Title: MRP49 (Large ribosomal subunit protein mL61), Saccharomyces cerevisiae

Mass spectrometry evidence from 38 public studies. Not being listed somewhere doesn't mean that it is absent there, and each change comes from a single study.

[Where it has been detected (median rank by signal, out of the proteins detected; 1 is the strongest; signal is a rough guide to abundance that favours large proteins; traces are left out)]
- cultured cells — rank 2000 of 3800 (31 studies, middle half 1600 to 2200)

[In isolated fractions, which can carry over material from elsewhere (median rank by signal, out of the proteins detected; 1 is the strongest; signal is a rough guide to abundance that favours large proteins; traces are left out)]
- cultured cells, 3,000 g pellet — rank 710 of 3900 (1 study)
- cultured cells, mitochondria — rank 610 of 2800 (3 studies, 450 to 760)
- cultured cells, 1,000 g pellet — rank 790 of 3900 (1 study)
- cultured cells, nucleus — rank 840 of 3300 (1 study)

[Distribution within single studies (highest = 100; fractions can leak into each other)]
- fractions of cultured cells: crude membranes 100, whole 65, carbonate-washed membranes 23, ER membranes, Rtn1 immunoisolation 19
- fractions of cultured cells: 3,000 g pellet 100, 1,000 g pellet 80, 6,000 g pellet 25

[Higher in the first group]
- Zeocin vs untreated, in wild-type cells, in chromatin fraction of alpha-factor G1-arrested Saccharomyces cerevisiae cells: 1.5x (n=3)

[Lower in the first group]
- 2 h recovery vs YPE growth, wild type, in Saccharomyces cerevisiae cells: 1.5x (n=3)
- 10 h vs 0 h in sporulation medium, in diploid SK1 budding yeast cells: 1.6x (n=3)
- 37 °C vs 23 °C in wild type, in mitochondria isolated from Saccharomyces cerevisiae YPH499 cells: 1.8x (n=4)

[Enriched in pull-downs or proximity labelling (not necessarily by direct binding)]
- HA-PUB1 WT pull-down vs background control pull-down, in anti-HA pull-downs from Saccharomyces cerevisiae cell lysates: 48x (n=5)
- FLAG-tagged Jlp2 pull-down vs HA-tagged Jlp2 control, in anti-FLAG pull-downs from Saccharomyces cerevisiae cells: 6.4x (n=4)